## NCA2 – Nuclear control of ATPase protein 2, Saccharomyces cerevisiae [Q12374]

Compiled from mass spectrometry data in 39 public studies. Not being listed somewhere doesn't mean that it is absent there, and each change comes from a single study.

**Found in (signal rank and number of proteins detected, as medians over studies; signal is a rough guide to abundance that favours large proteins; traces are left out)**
cultured cells — #2000 of 3800 (28 studies, middle half 1600 to 2400)

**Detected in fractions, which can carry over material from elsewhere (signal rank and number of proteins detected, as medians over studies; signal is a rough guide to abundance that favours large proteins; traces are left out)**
cultured cells, mitochondria — #370 of 2600 (7 studies, 180 to 780)

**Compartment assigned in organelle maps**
mitochondrion — yeast cells

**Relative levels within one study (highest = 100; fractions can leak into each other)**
fractions of cultured cells: carbonate-washed membranes 100, ER membranes, Rtn1 immunoisolation 86, crude membranes 53, whole 36

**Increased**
tunicamycin (4 h) vs untreated, in wild-type Saccharomyces cerevisiae cells grown in SCD medium: 1.5× (n=4)
2 h glycerol at 37°C vs glucose, wild type, in Saccharomyces cerevisiae BY4741 cells: 2.1× (n=4)
desiccated and rehydrated soluble fraction vs total lysate, in clarified lysate of Saccharomyces cerevisiae BY4742 cells from log-phase culture: 1.7× (n=3)
2 ug/ml tunicamycin (3 h) vs untreated, in whole-cell homogenate of Saccharomyces cerevisiae (strain SSY122) cells grown in SCD medium: 1.7× (n=3)
ethanol vs glucose as carbon source, wild type, in Saccharomyces cerevisiae cells: 10× (n=4)
oleate vs glucose as carbon source, in whole cells of Saccharomyces cerevisiae strain BY4741: 1.5× (n=4)

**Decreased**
nitrogen limitation (C/N 50) vs carbon limitation, in Saccharomyces cerevisiae chemostat cultures at dilution rate 0.2 per hour: 1.5× (n=2)
37 °C for 60 min vs 25 °C, Hsf1-depleted Msn2/4-deleted cells, in Saccharomyces cerevisiae cells: 1.8× (n=3)

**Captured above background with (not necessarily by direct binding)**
intermembrane space APEX vs no APEX, wild type, in streptavidin pull-downs of biotinylated proteins from isolated mitochondria of Saccharomyces cerevisiae: quantified only in WT IMS-APEX (n=4)

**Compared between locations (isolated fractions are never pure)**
Elo3-isolated ER membranes vs whole cell lysate, in Saccharomyces cerevisiae cells expressing Elo3 bait grown in SCD complete medium: 3.8× higher (n=3)
Rtn1-isolated ER membranes vs whole cell lysate, in Saccharomyces cerevisiae cells expressing Rtn1 bait grown in SCD complete medium: 3.3× higher (n=3)